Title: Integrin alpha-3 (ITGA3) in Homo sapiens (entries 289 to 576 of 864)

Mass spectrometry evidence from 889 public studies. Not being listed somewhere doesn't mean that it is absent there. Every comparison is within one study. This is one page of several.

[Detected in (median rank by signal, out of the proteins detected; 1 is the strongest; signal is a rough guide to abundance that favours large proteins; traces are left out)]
transplanted colon organoids — no. 1400 of 4700 (1 study)
lung endothelial cells — no. 1900 of 8500 (1 study)
MIA PaCa-2 cells — no. 1600 of 5600 (8 studies, middle half 1000 to 1900)
H1688 cells — no. 960 of 2200 (1 study)
DKFZ-BT66 cells — no. 1600 of 5700 (1 study)
appendix — no. 940 of 2000 (1 study)
HMEC-1 cells — no. 1200 of 3300 (1 study)
HPAF-II cells — no. 1100 of 2700 (3 studies, 740 to 1100)
intestine — no. 1000 of 2400 (2 studies, 700 to 1400)
Hs 578T cells — no. 1600 of 5600 (2 studies, 920 to 2300)
SUIT-2 cells — no. 1100 of 2500 (1 study)
ECRF24 cells — no. 1200 of 3300 (1 study)
adipose-derived stem cells — no. 1200 of 3100 (1 study)
endometrial organoids — no. 700 of 1100 (1 study)
Hs 766T cells — no. 1100 of 2400 (2 studies, 980 to 1200)
brain endothelial cells — no. 2000 of 8500 (1 study)
foreskin fibroblasts — no. 1200 of 3000 (3 studies, 980 to 1700)
alveolar type 2 epithelial cells — no. 1100 of 2600 (1 study)
skeletal muscle fibers — no. 1100 of 2400 (1 study)
SCC61 cells — no. 1300 of 3300 (1 study)
ABC-1 cells — no. 1300 of 3300 (1 study)
BT-549 cells — no. 1900 of 7000 (3 studies, 980 to 2000)
AC16 cells (Homo sapiens with Severe acute respiratory syndrome coronavirus 2) — no. 1500 of 4400 (1 study)
HFFF-TERT fibroblasts (Homo sapiens with Human betaherpesvirus 5) — no. 1900 of 7000 (2 studies, 1700 to 2200)
exocrine pancreas — no. 1900 of 6700 (1 study)
SF188 cells — no. 1200 of 2800 (1 study)
hepatocyte-like cells — no. 1300 of 3300 (1 study)
epithelium overlying fibroblastic foci — no. 1200 of 2500 (1 study)
placental villi (Homo sapiens with Zika virus) — no. 1300 of 3200 (1 study)
monocyte-derived macrophages — no. 1800 of 5900 (3 studies, 1300 to 1800)
ReN-derived astrocytes — no. 1100 of 2300 (1 study)
kidney — no. 1400 of 3600 (6 studies, 1200 to 2000)
MRC-5 cells — no. 1600 of 4700 (2 studies, 1000 to 2200)
fibroblasts (Homo sapiens with Human betaherpesvirus 5) — no. 2000 of 6900 (1 study)
OECM-1 cells — no. 1900 of 6700 (1 study)
patient-derived tumoroids — no. 1900 of 6600 (1 study)
SK-MEL-2 cells — no. 1900 of 6600 (1 study)
urinary bladder — no. 1600 of 4600 (1 study)
trophoblast stem cells — no. 1700 of 5200 (2 studies, 1200 to 2300)
gastric cancer cell lines — no. 2100 of 7500 (1 study)
colon submucosa/wall — no. 1300 of 3000 (1 study)
skin-derived mast cells — no. 1500 of 4100 (1 study)
thyroid — no. 1100 of 1900 (1 study)
NCI-H1650 cells — no. 1400 of 3300 (1 study)
HPAC cells — no. 1200 of 2400 (3 studies, 1100 to 1200)
HUVEC — no. 1900 of 6300 (6 studies, 1300 to 3000)
LS180 cells — no. 2500 of 11000 (1 study)
HFFF-TERT fibroblasts (Homo sapiens with human cytomegalovirus) — no. 1900 of 5800 (1 study)
A375R cells — no. 1900 of 5600 (1 study)
pleura — no. 1800 of 5500 (1 study)
PC-3 and PC-3M cells — no. 1300 of 2600 (1 study)
mural thrombus — no. 1000 of 1700 (1 study)
tumor — no. 2000 of 6200 (1 study)
Tig120 fibroblasts — no. 1500 of 3500 (1 study)
skin — no. 1600 of 4200 (6 studies, 630 to 2400)
honeycomb cyst airway — no. 1500 of 3500 (1 study)
jejunal enterocytes — no. 2000 of 6200 (1 study)
stem cell-derived cardiomyocyte aggregates — no. 1600 of 4000 (1 study)
NCI-H838 cells — no. 1400 of 3100 (1 study)
mitral valve — no. 1400 of 3000 (1 study)
MDA-MB-415 cells — no. 1600 of 4000 (1 study)
WI-38 cells — no. 1300 of 2500 (1 study)
colorectal tumor — no. 2300 of 8000 (2 studies, 2100 to 2500)
mesenchymal stem cells — no. 1800 of 5100 (4 studies, 1100 to 2700)
blood outgrowth endothelial cells — no. 2300 of 8300 (1 study)
lung tumor — no. 1800 of 4700 (5 studies, 1200 to 3200)
ovarian tumor — no. 2200 of 7300 (3 studies, 2000 to 3700)
dental pulp stem cells — no. 1700 of 4400 (1 study)
LS1034 cells — no. 2300 of 7900 (1 study)
pancreatic islets — no. 2000 of 5800 (2 studies, 1500 to 2400)
HFFF2 cells (Homo sapiens with Human betaherpesvirus 5) — no. 2100 of 6800 (1 study)
colon — no. 1700 of 4400 (6 studies, 1300 to 2700)
lung alveoli — no. 1100 of 1700 (1 study)
kidney organoids — no. 1700 of 4200 (1 study)
A1847 cells — no. 1800 of 4400 (1 study)
LN-18 cells — no. 1300 of 2300 (1 study)
melanoma — no. 2300 of 7300 (3 studies, 1200 to 3100)
UPMD2 cells — no. 1500 of 3200 (1 study)
jejunal mucosa — no. 2100 of 6400 (1 study)
UMRC-2 cells — no. 1300 of 2400 (1 study)
iPSC-derived cardiomyocytes — no. 1900 of 4900 (4 studies, 1500 to 4400)
BT-20 cells — no. 2100 of 6000 (2 studies, 2000 to 2100)
iPSC-derived cardioids — no. 1800 of 4600 (1 study)
diffuse intrinsic pontine glioma cells — no. 1700 of 3800 (1 study)
endothelial colony forming cells — no. 2500 of 8300 (1 study)
NCI-H2030 cells — no. 2000 of 5600 (2 studies, 1800 to 2200)
pancreatic tumor — no. 1900 of 5100 (4 studies, 1500 to 3800)
tumor pericytes — no. 2000 of 5600 (1 study)
urothelial cells — no. 2400 of 7500 (1 study)
brain microvascular endothelial cells — no. 1900 of 4900 (5 studies, 1500 to 2500)
oral squamous cell carcinoma — no. 1900 of 4600 (1 study)
BPH1 cells — no. 1100 of 1600 (1 study)
ovarian carcinoma — no. 1800 of 4400 (1 study)
MCF7 and T47D cells — no. 2400 of 7400 (1 study)
LM3 cells — no. 2000 of 5300 (1 study)
myocardium — no. 2200 of 6000 (1 study)
kidney tubulointerstitium — no. 2300 of 6800 (1 study)
IGROV1 cells — no. 2000 of 5200 (1 study)
induced hepatocytes — no. 2200 of 5900 (1 study)
22Rv1 cells — no. 2000 of 5100 (3 studies, 880 to 3800)
SK-BR-3 cells — no. 2100 of 5600 (1 study)
pancreatic neuroendocrine neoplasm — no. 2400 of 7000 (1 study)
meninges — no. 1500 of 2800 (2 studies, 1200 to 1700)
melanoma tumor — no. 1500 of 2700 (1 study)
CHME3 cells — no. 1700 of 3800 (1 study)
OE33 cells — no. 1900 of 4600 (2 studies, 1400 to 2500)
OVCAR-8 cells — no. 2300 of 6000 (3 studies, 1200 to 2300)
cortical neurons — no. 1400 of 2200 (1 study)
urothelial cells (Homo sapiens with BK polyomavirus) — no. 2600 of 7500 (1 study)
nasal epithelium ALI culture — no. 1900 of 4300 (1 study)
AGS cells — no. 2200 of 5300 (3 studies, 1900 to 2500)
cardiac microtissue — no. 1700 of 3300 (1 study)
small airway — no. 1500 of 2600 (1 study)
bone marrow mesenchymal progenitor cells — no. 1800 of 3500 (1 study)
breast — no. 2400 of 6600 (2 studies, 2400 to 2500)
esophagus — no. 2300 of 5900 (2 studies, 920 to 3700)
DAOY cells — no. 2300 of 5900 (2 studies, 1500 to 3200)
metastatic tumor — no. 1400 of 2100 (1 study)
UPMM2 cells — no. 1700 of 3000 (1 study)
epithelial cells — no. 1600 of 2900 (1 study)
TIG-3 cells — no. 2500 of 6700 (1 study)
GP2d cells — no. 2400 of 6200 (1 study)
subcutaneous adipose tissue — no. 1900 of 3900 (1 study)
MCF-7 cells — no. 2500 of 6400 (17 studies, middle half 2100 to 2900)
SiHa cells (Homo sapiens with Human papillomavirus type 16) — no. 1900 of 3900 (1 study)
colorectal adenoma — no. 2200 of 5200 (2 studies, 1900 to 2600)
nasal epithelium ALI culture (Homo sapiens with Severe acute respiratory syndrome coronavirus 2) — no. 2000 of 4300 (1 study)
synovial membrane — no. 2600 of 7000 (1 study)
pancreatic ductal adenocarcinoma xenograft (Homo sapiens with Mus musculus) — no. 1700 of 2800 (1 study)
trophectoderm stem cells — no. 1700 of 3000 (1 study)
pancreatic tumor epithelium — no. 1800 of 3200 (1 study)
NUGC-4 cells — no. 1500 of 2300 (1 study)
pancreatic duct-like organoids — no. 2300 of 5200 (2 studies, 2200 to 2400)
cardiac organoids — no. 2300 of 5100 (2 studies, 2200 to 2500)
iPSC-derived macrophages — no. 2000 of 3700 (3 studies, 1400 to 4800)
TT cells — no. 3000 of 8100 (1 study)
fibroblasts (Homo sapiens with human cytomegalovirus) — no. 2700 of 6600 (1 study)
DKFZ-BT40 cells — no. 2500 of 5600 (1 study)
breast tumor — no. 2400 of 4700 (4 studies, 1500 to 3200)
OVSAHO cells — no. 2400 of 5000 (1 study)
KM12 cells — no. 2800 of 6700 (1 study)
iPSC-derived cortical neurons — no. 2300 of 4600 (1 study)
fibroblastic foci — no. 1800 of 2700 (1 study)
iPSC-derived retinal pigment epithelium — no. 3000 of 7600 (1 study)
spleen — no. 2000 of 3200 (1 study)
Caco-2 cells (Homo sapiens with Severe acute respiratory syndrome coronavirus 2) — no. 2800 of 6300 (2 studies, 2000 to 3600)
embryonic stem cells — no. 3400 of 9000 (1 study)
iPSC-derived neurons — no. 3000 of 6900 (3 studies, 2500 to 3900)
pheochromocytoma cells — no. 2200 of 3600 (1 study)
WPMY-1 cells — no. 2000 of 3100 (1 study)
Merkel cell carcinoma xenograft tumor (Homo sapiens with Mus musculus) — no. 3800 of 11000 (1 study)
RKO cells — no. 3100 of 7100 (2 studies, 2500 to 3700)
BT40 cells — no. 2600 of 4600 (1 study)
NCI-H660 cells — no. 3600 of 9500 (1 study)
synovial fibroblasts — no. 2400 of 4100 (2 studies, 1100 to 3700)
bronchoalveolar lavage fluid — no. 2600 of 4600 (1 study)
SH-SY5Y cells — no. 3500 of 8400 (5 studies, 220 to 5300)
liver metastasis — no. 3200 of 7000 (1 study)
prostate cancer cells — no. 3600 of 8400 (2 studies, 1000 to 6100)
THP-1 macrophages — no. 3100 of 6300 (2 studies, 2200 to 4000)
HaCaT cells (Homo sapiens with Human alphaherpesvirus 1) — no. 3000 of 5800 (1 study)
medulloblastoma — no. 3500 of 8200 (1 study)
rectal cancer — no. 2500 of 4000 (1 study)
T47D cells — no. 3000 of 5700 (2 studies, 1900 to 4100)
medulloblastoma tumor — no. 3600 of 8300 (1 study)
cerebral organoids — no. 3300 of 6900 (2 studies, 2000 to 4700)
exocrine pancreas parenchyma — no. 3100 of 5900 (1 study)
colon mucosa — no. 2700 of 4600 (2 studies, 2100 to 3300)
nasal mucosa — no. 2600 of 4000 (1 study)
hepatic progenitor cells — no. 2400 of 3400 (1 study)
MDA-MB-468 cells — no. 3200 of 6200 (4 studies, 1700 to 4300)
A431/CCKBR cells — no. 2500 of 3500 (1 study)
left atrium — no. 3000 of 5300 (1 study)
Ishikawa cells — no. 2600 of 3900 (1 study)
SW1463 cells — no. 3900 of 8600 (1 study)
Jurkat cells — no. 4100 of 8800 (2 studies, 3100 to 5200)
VCaP cells — no. 3800 of 7100 (1 study)
induced neurons — no. 4000 of 7600 (3 studies, 3500 to 4100)
induced pluripotent stem cells — no. 3900 of 7100 (3 studies, 2700 to 4200)
right atrium — no. 3400 of 5300 (1 study)
HEK293 cells — no. 4300 of 8100 (7 studies, 3200 to 5600)
heart left ventricle — no. 3900 of 6800 (2 studies, 3800 to 4000)
liver — no. 3500 of 5600 (3 studies, 910 to 4300)
embryoid bodies — no. 4600 of 9500 (1 study)
THP-1 macrophages (Homo sapiens with Vaccinia virus) — no. 4100 of 7200 (1 study)
SW620 cells — no. 4100 of 7300 (2 studies, 3800 to 4500)
liver spheroids — no. 3700 of 5900 (1 study)
GSC456 glioblastoma stem cells — no. 4000 of 7000 (1 study)
cortical organoids — no. 3400 of 4900 (1 study)
iPSC-derived neural cells — no. 4500 of 8300 (1 study)
interventricular septum — no. 3700 of 5400 (1 study)
left ventricle — no. 4200 of 6700 (2 studies, 3300 to 5000)
iPSC-derived cardiac cells — no. 4300 of 6800 (1 study)
OV231 cells — no. 4500 of 7200 (1 study)
white matter — no. 4600 of 6900 (1 study)
lentoid bodies — no. 5400 of 8700 (1 study)
COR-L24 cells — no. 5500 of 8500 (1 study)
D283 Med cells — no. 6000 of 9600 (1 study)
NCI-H929 cells — no. 5900 of 8500 (1 study)

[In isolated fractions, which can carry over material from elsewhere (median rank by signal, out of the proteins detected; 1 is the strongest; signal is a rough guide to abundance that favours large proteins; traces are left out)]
glioma cells, extracellular vesicles — no. 3 of 980 (1 study)
H1299 cells, extracellular vesicles — no. 4 of 640 (1 study)
MIA PaCa-2 cells, cell surface — no. 7 of 1300 (1 study)
N/TERT keratinocytes, cell surface — no. 13 of 2800 (1 study)
A549 cells, early endosomes (Homo sapiens with Influenza A virus) — no. 25 of 7400 (1 study)
ARPE-19 cells, early endosomes — no. 15 of 2600 (1 study)
MDA-MB-231 cells, cell surface — no. 6 of 310 (2 studies, 4 to 7)
glomerulus, cellular fraction — no. 17 of 2300 (1 study)
HaCaT cells, cell surface — no. 16 of 1100 (1 study)
HFFF-TERT fibroblasts, cell surface — no. 22 of 1900 (2 studies, 15 to 28)
PC-3 cells, extracellular vesicles — no. 16 of 1000 (3 studies, 4 to 160)
PANC-1 cells, extracellular vesicles — no. 26 of 2500 (1 study)
vascular smooth muscle cells, extracellular vesicles — no. 33 of 3900 (1 study)
PANC-1 cells, cell surface — no. 22 of 1400 (1 study)
OVCAR-8 cells, cell surface — no. 22 of 1300 (1 study)
pancreatic stellate cells, cell surface — no. 26 of 1800 (1 study)
AGS cells, extracellular vesicles (Homo sapiens with Helicobacter pylori) — no. 25 of 1600 (1 study)
BxPC-3 cells, extracellular vesicles (Homo sapiens with Rattus norvegicus) — no. 20 of 960 (1 study)
pancreatic cancer cell lines, cell surface — no. 39 of 3600 (1 study)
ARPE-19 cells, extracellular vesicles — no. 28 of 1700 (1 study)
HF-TERT fibroblasts, cell surface (Homo sapiens with human cytomegalovirus) — no. 28 of 1700 (1 study)
glioblastoma cells, mitochondria-associated membranes — no. 64 of 7500 (1 study)
A549 cells, late endosomes (Homo sapiens with Influenza A virus) — no. 63 of 7200 (1 study)
SK-MEL-147 cells, extracellular vesicles — no. 17 of 500 (1 study)
AGS cells, extracellular vesicles — no. 29 of 1400 (1 study)
ARPE-19 cells, late endosomes — no. 38 of 2400 (1 study)
brain microvascular endothelial cells, extracellular vesicles — no. 31 of 1500 (1 study)
BxPC-3 cells, extracellular vesicles — no. 21 of 650 (1 study)
YTS-1 cells, extracellular vesicles — no. 17 of 410 (1 study)
iPSC-derived astrocytes, extracellular vesicles — no. 60 of 3600 (1 study)
iPSC-derived astrocytes, extracellular vesicles (Homo sapiens with JC polyomavirus) — no. 61 of 3600 (1 study)
786-O cells, extracellular vesicles — no. 27 of 690 (1 study)
brain microvascular endothelial cells, extracellular vesicles (Homo sapiens with Escherichia coli) — no. 38 of 1200 (1 study)
MDA-MB-231 cells, extracellular vesicles — no. 39 of 1200 (9 studies, middle half 12 to 59)
U-87 MG cells, extracellular vesicles — no. 19 of 210 (1 study)
lung, extracellular vesicles — no. 61 of 1800 (1 study)
MRC-5 cells, membranes — no. 82 of 2800 (1 study)
myoblasts, membranes — no. 88 of 3000 (1 study)
keratinocytes, culture medium — no. 59 of 1200 (1 study)
trophectoderm stem cells, extracellular vesicles — no. 83 of 2300 (1 study)
pancreatic cancer cell lines, culture medium — no. 76 of 1800 (1 study)
kidney tubulointerstitium, cellular fraction — no. 85 of 2000 (1 study)
MDA-MB-231 cells, membranes — no. 130 of 4300 (1 study)
HCT116 cells, extracellular vesicles — no. 75 of 1200 (2 studies, 39 to 110)
placental mesenchymal stromal cells, extracellular vesicles — no. 64 of 880 (1 study)
PC-3 cells, membranes — no. 150 of 4600 (1 study)
RPE1 cells, DNA-protein cross-links — no. 110 of 2200 (1 study)
DOK cells, migrasomes — no. 120 of 2300 (1 study)
melanoma cells, 40S ribosomal subunits — no. 55 of 460 (1 study)
skin fibroblasts, extracellular vesicles — no. 59 of 520 (1 study)
trophectoderm stem cells, cell surface — no. 89 of 1000 (1 study)
cardiac progenitor cells, extracellular vesicles — no. 90 of 960 (2 studies, 76 to 100)
metastatic melanoma tissue, extracellular vesicles — no. 260 of 6000 (1 study)
SK-OV-3 cells, extracellular vesicles — no. 120 of 1200 (1 study)
pancreatic cancer cell lines, nucleus — no. 180 of 2800 (1 study)
MDA-MB-231 cells, exosomes — no. 84 of 530 (1 study)
HCT116 cells, membranes — no. 210 of 3100 (2 studies, 78 to 330)
fibroblasts, culture medium — no. 140 of 1300 (1 study)
NCI-H358 cells in decellularized lung scaffold, extracellular matrix extract (Homo sapiens with Rattus norvegicus) — no. 210 of 3000 (1 study)
U2OS cells, mitochondrial membranes — no. 230 of 3600 (1 study)
COLO 205 cells, extracellular vesicles — no. 180 of 2100 (1 study)
endothelial cells, extracellular vesicles — no. 130 of 1100 (1 study)
PNT2 cells, membranes — no. 230 of 3000 (1 study)
MCF10A cells, extracellular vesicles — no. 150 of 1300 (2 studies, 55 to 240)
RL95-2 cells, extracellular vesicles — no. 160 of 1400 (1 study)
HIPEC cells, extracellular vesicles — no. 210 of 2200 (1 study)
skin, amyloid fibril extract — no. 190 of 1900 (1 study)
HIPEC cells, extracellular vesicles (Homo sapiens with Human betaherpesvirus 5) — no. 230 of 2300 (1 study)
MRC-5 cells, extracellular vesicles — no. 140 of 860 (2 studies, 110 to 170)
MCF7 cells, extracellular vesicles — no. 230 of 2000 (3 studies, 56 to 570)
HUVEC, extracellular vesicles (Homo sapiens with Zika virus) — no. 130 of 660 (1 study)
carotid atherosclerotic plaque, extracellular vesicles — no. 170 of 980 (2 studies, 120 to 220)
HT-29 cells, extracellular vesicles — no. 270 of 2300 (1 study)
SK-N-AS cells, plasma membrane — no. 370 of 4400 (1 study)
SW480 cells, extracellular vesicles — no. 250 of 1600 (2 studies, 190 to 300)
IMR-90 cells, soluble fraction — no. 570 of 7100 (1 study)
NCI-H358 tumoroids, extracellular matrix extract — no. 350 of 2500 (1 study)
PANC-1 cells, culture medium — no. 290 of 1600 (3 studies, 120 to 420)
fibroblasts, organelles — no. 610 of 6700 (1 study)
fibroblasts, organelles (Homo sapiens with Murine respirovirus) — no. 620 of 6700 (1 study)
U2OS cells, mitochondria-enriched membranes — no. 470 of 3900 (1 study)
MDA-MB-231 cells, nucleus — no. 540 of 4600 (1 study)
plasma cells, cell surface — no. 490 of 3500 (1 study)
HCT116 cells, nucleus — no. 530 of 4100 (2 studies, 230 to 830)
T128 cells, cell surface — no. 440 of 2800 (1 study)
keratinocytes, integrin adhesion complexes — no. 320 of 1500 (1 study)
MCF7 cells, membrane and organelle fraction — no. 360 of 1800 (1 study)
U2OS cells, nucleus — no. 470 of 3100 (1 study)
HCC4011 cells, culture medium — no. 260 of 850 (1 study)